**slc8a3 (Solute carrier family 8 member 3), Danio rerio**

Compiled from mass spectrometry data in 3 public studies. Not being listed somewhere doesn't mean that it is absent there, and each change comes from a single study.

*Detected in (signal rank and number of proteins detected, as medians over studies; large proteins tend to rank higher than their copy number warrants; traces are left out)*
larval trunk | #3100 of 5700 (1 study)
larva | #3600 of 6000 (1 study)
embryo | #5000 of 7700 (1 study)